# SM with a 24:0 acyl chain

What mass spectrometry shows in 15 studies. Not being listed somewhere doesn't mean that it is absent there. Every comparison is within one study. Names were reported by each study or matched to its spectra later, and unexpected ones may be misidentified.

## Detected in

  blood plasma (Homo sapiens) | 4 studies
  breast cancer cell lines (Homo sapiens) | 2 studies
  kidney cancer cell lines (Homo sapiens) | 2 studies
  liver cancer cell lines (Homo sapiens) | 2 studies
  prostate cancer cell lines (Homo sapiens) | 2 studies
  stomach cancer cell lines (Homo sapiens) | 2 studies
  thyroid cancer cells (Homo sapiens) | 2 studies
  urinary tract cancer cells (Homo sapiens) | 2 studies
  feces (Homo sapiens) | 2 studies
  autonomic ganglia cancer cell lines (Homo sapiens) | 1 study
  biliary tract cancer cell lines (Homo sapiens) | 1 study
  bone cancer cell lines (Homo sapiens) | 1 study
  central nervous system cancer cell lines (Homo sapiens) | 1 study
  endometrium cancer cell lines (Homo sapiens) | 1 study
  haematopoietic and lymphoid cancer cell lines (Homo sapiens) | 1 study
  large intestine cancer cell lines (Homo sapiens) | 1 study
  lung cancer cell lines (Homo sapiens) | 1 study
  esophagus cancer cell lines (Homo sapiens) | 1 study
  ovary cancer cell lines (Homo sapiens) | 1 study
  pancreas cancer cell lines (Homo sapiens) | 1 study
  pleura cancer cell lines (Homo sapiens) | 1 study
  salivary gland cancer cell lines (Homo sapiens) | 1 study
  skin cancer cell lines (Homo sapiens) | 1 study
  soft tissue cancer cell lines (Homo sapiens) | 1 study
  upper aerodigestive tract cancer cell lines (Homo sapiens) | 1 study
  blood serum (Homo sapiens) | 1 study
  AML cell lines (Homo sapiens) | 1 study
  B-cell ALL cell lines (Homo sapiens) | 1 study
  B-cell lymphoma cell lines (Homo sapiens) | 1 study
  CML cell lines (Homo sapiens) | 1 study
  Ewing sarcoma cell lines (Homo sapiens) | 1 study
  T-cell lymphoma cell lines (Homo sapiens) | 1 study
  bile duct cancer cell lines (Homo sapiens) | 1 study
  chondrosarcoma cell lines (Homo sapiens) | 1 study
  colorectal cancer cell lines (Homo sapiens) | 1 study
  endometrial cancer cell lines (Homo sapiens) | 1 study
  esophageal cancer cell lines (Homo sapiens) | 1 study
  giant cell tumor cells (Homo sapiens) | 1 study
  glioma cells (Homo sapiens) | 1 study
  other leukemia cell lines (Homo sapiens) | 1 study
  NSCLC cell lines (Homo sapiens) | 1 study
  small cell lung cancer cells (Homo sapiens) | 1 study
  Burkitt lymphoma cell lines (Homo sapiens) | 1 study
  diffuse large B-cell lymphoma cell lines (Homo sapiens) | 1 study
  Hodgkin lymphoma cell lines (Homo sapiens) | 1 study
  medulloblastoma cell lines (Homo sapiens) | 1 study
  melanoma cell lines (Homo sapiens) | 1 study
  mesothelioma cell lines (Homo sapiens) | 1 study
  multiple myeloma cells (Homo sapiens) | 1 study
  osteosarcoma cell lines (Homo sapiens) | 1 study
  ovarian cancer cell lines (Homo sapiens) | 1 study
  pancreatic cancer cell lines (Homo sapiens) | 1 study
  soft tissue sarcoma cells (Homo sapiens) | 1 study
  upper aerodigestive cancer cells (Homo sapiens) | 1 study
  thyroid (Homo sapiens) | 1 study
  umbilical cord blood plasma (Homo sapiens) | 1 study
  liver (Mus musculus) | 1 study
  entorhinal cortex (Mus musculus) | 1 study
  primary visual cortex (Mus musculus) | 1 study
  blood plasma (Rattus norvegicus) | 1 study
  blood serum (Rattus norvegicus) | 1 study

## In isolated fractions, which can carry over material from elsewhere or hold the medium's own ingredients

  endometrial mesenchymal stem cells, culture medium (Homo sapiens) | 1 study

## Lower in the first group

  Roux-en-Y gastric bypass vs diet-induced obesity without surgery — blood plasma of male Wistar rats — 1.5× (n=4)